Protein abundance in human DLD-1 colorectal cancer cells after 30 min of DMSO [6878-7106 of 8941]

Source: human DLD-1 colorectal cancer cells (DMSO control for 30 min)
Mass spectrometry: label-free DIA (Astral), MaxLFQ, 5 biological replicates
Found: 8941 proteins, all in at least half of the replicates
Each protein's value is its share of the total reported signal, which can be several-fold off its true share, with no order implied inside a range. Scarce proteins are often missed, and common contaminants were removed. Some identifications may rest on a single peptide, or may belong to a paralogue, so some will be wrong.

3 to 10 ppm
ALMS1 [Q8TCU4]
AMPD3 [Q01432]
ARHGAP11A [Q6P4F7]
ARHGAP23 [Q9P227]
ATAD5 [Q96QE3]
ATF1 [P18846]
ATF7IP [Q6VMQ6]
ATP13A3 [Q9H7F0]
ATP7A [Q04656]
ATP8B1 [O43520]
ATXN1L [P0C7T5]
ATXN7 [O15265]
BARD1 [Q99728]
BMP4 [P12644]
BTBD1 [Q9H0C5]
C19orf47 [Q8N9M1]
CA9 [Q16790]
CAPN5 [O15484]
CD14 [P08571]
CENPT [Q96BT3]
CSNK1G1 [Q9HCP0]
CSNK1G2 [P78368]
CYB5D2 [Q8WUJ1]
CYP4Z1/CYP4Z2P [Q86W10]
DAAM1 [Q9Y4D1]
DENND4A [Q7Z401]
DGKZ [Q13574]
DIP2A [Q14689]
DNAL1 [Q4LDG9]
E4F1 [Q66K89]
EPS8L1 [Q8TE68]
EXPH5 [Q8NEV8]
FBH1 [Q8NFZ0]
FBXL12 [Q9NXK8]
FBXO28 [Q9NVF7]
FBXW5 [Q969U6]
FOSL2 [P15408]
FOXA1 [P55317]
FOXP4 [Q8IVH2]
GABPB2 [Q8TAK5]
GALNT4 [Q8N4A0]
GCH1 [P30793]
GLI2 [P10070]
GPRIN2 [O60269]
HMGN4 [O00479]
ICOSLG [O75144]
IGFBP4 [P22692]
INAVA [Q3KP66]
INO80B [Q9C086]
ISG20 [Q96AZ6]
KATNBL1 [Q9H079]
KDM6A [O15550]
KHNYN [O15037]
KIF16B [Q96L93]
KLHL22 [Q53GT1]
KMT5A [Q9NQR1]
MAD2L1BP [Q15013]
MAD2L2 [Q9UI95]
MAN2C1 [Q9NTJ4]
MAPK7 [Q13164]
MED13 [Q9UHV7]
METTL8 [Q9H825]
MORC4 [Q8TE76]
MTFR1 [Q15390]
MYO5C [Q9NQX4]
NFIX [Q14938]
NOCT [Q9UK39]
NPDC1 [Q9NQX5]
NSD1 [Q96L73]
NUS1 [Q96E22]
OSTM1 [Q86WC4]
OTUD3 [Q5T2D3]
PDP2 [Q9P2J9]
PLAAT3 [P53816]
PLAT [P00750]
PLCD1 [P51178]
PTPRU [Q92729]
RAB27B [O00194]
RAP2A [P10114]
RAPGEF1 [Q13905]
RNF10 [Q8N5U6]
RNF185 [Q96GF1]
SAMD9 [Q5K651]
SCAP [Q12770]
SERGEF [Q9UGK8]
SHB [Q15464]
SLC19A2 [O60779]
SLC38A9 [Q8NBW4]
SLC46A1 [Q96NT5]
SLC9A7 [Q96T83]
SMARCD3 [Q6STE5]
SMIM8 [Q96KF7]
SPATA33 [Q96N06]
SREK1IP1 [Q8N9Q2]
SSNA1 [O43805]
TAF3 [Q5VWG9]
TBC1D31 [Q96DN5]
TCTN3 [Q6NUS6]
TFPT [P0C1Z6]
THEM4 [Q5T1C6]
TM7SF3 [Q9NS93]
TMCO3 [Q6UWJ1]
TMEM102 [Q8N9M5]
TMEM185B [Q9H7F4]
TMEM68 [Q96MH6]
TRAPPC9 [Q96Q05]
TRIM38 [O00635]
TRUB2 [O95900]
TSEN2 [Q8NCE0]
TXNL4B [Q9NX01]
UBTD2 [Q8WUN7]
UQCC4 [Q4G0I0]
USP1 [O94782]
VANGL1 [Q8TAA9]
WDR19 [Q8NEZ3]
WDR54 [Q9H977]
WDR81 [Q562E7]
YAF2 [Q8IY57]
YY1AP1 [Q9H869]
ZBTB21 [Q9ULJ3]
ZFP62 [Q8NB50]
ZFX [P17010]
ZIC2 [O95409]
ZNF443 [Q9Y2A4]
ZNF57 [Q68EA5]
ZNF668 [Q96K58]
ZNRF1 [Q8ND25]
ZZZ3 [Q8IYH5]

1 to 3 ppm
AFF1 [P51825]
ARHGEF10 [O15013]
ASB6 [Q9NWX5]
ATG4A [Q8WYN0]
ATP2C2 [O75185]
B3GNT3 [Q9Y2A9]
BCL2L2 [Q92843]
CASZ1 [Q86V15]
CCNL2 [Q96S94]
CHPF2 [Q9P2E5]
CLCN2 [P51788]
CLDN7 [O95471]
CLOCK [O15516]
DENND2D [Q9H6A0]
DENND4B [O75064]
DTL [Q9NZJ0]
E2F3 [O00716]
EME1 [Q96AY2]
ENTPD4 [Q9Y227]
EPB41L4B [Q9H329]
ERBB3 [P21860]
ESCO2 [Q56NI9]
FAM171B [Q6P995]
FANCA [O15360]
FCHSD1 [Q86WN1]
FUT11 [Q495W5]
G6PC3 [Q9BUM1]
GPN2 [Q9H9Y4]
GPRC5C [Q9NQ84]
GULP1 [Q9UBP9]
HASPIN [Q8TF76]
HOMEZ [Q8IX15]
HSPA12A [O43301]
IFT88 [Q13099]
INPP4B [O15327]
IQSEC2 [Q5JU85]
ISYNA1 [Q9NPH2]
ITGB3BP [Q13352]
JRKL [Q9Y4A0]
KCNJ10 [P78508]
KLK6 [Q92876]
KMT2B [Q9UMN6]
KMT2C [Q8NEZ4]
LIN9 [Q5TKA1]
MARCHF6 [O60337]
MIB2 [Q96AX9]
MTF2 [Q9Y483]
MTMR10 [Q9NXD2]
MUS81 [Q96NY9]
N4BP2 [Q86UW6]
NARF [Q9UHQ1]
NR3C1 [P04150]
NSMAF [Q92636]
NUMBL [Q9Y6R0]
OFD1 [O75665]
PARP12 [Q9H0J9]
PDCD7 [Q8N8D1]
PFKFB3 [Q16875]
PKN3 [Q6P5Z2]
PLEKHG4 [Q58EX7]
PLEKHO2 [Q8TD55]
PMS2CL [Q68D20]
RAB11FIP2 [Q7L804]
RASA2 [Q15283]
RECQL4 [O94761]
REPS2 [Q8NFH8]
SCYL3 [Q8IZE3]
SECISBP2L [Q93073]
SEL1L3 [Q68CR1]
SELENOK [Q9Y6D0]
SEPTIN3 [Q9UH03]
SFR1 [Q86XK3]
SH3BP5L [Q7L8J4]
SMCR8 [Q8TEV9]
SNAPC1 [Q16533]
SNX33 [Q8WV41]
STRIP2 [Q9ULQ0]
TAF1C [Q15572]
TAPT1 [Q6NXT6]
TBC1D7 [Q9P0N9]
TEDC1 [Q86SX3]
TICAM1 [Q8IUC6]
TLE1 [Q04724]
TMCC3 [Q9ULS5]
TMEM120A [Q9BXJ8]
TMEM131 [Q92545]
TMEM132A [Q24JP5]
TMEM186 [Q96B77]
TMEM248 [Q9NWD8]
TPRA1 [Q86W33]
TRMO [Q9BU70]
TSKU [Q8WUA8]
UBE2J2 [Q8N2K1]
USB1 [Q9BQ65]
USP32 [Q8NFA0]
USP46 [P62068]
UVSSA [Q2YD98]
WWC1 [Q8IX03]
XPR1 [Q9UBH6]
ZHX2 [Q9Y6X8]
ZNF106 [Q9H2Y7]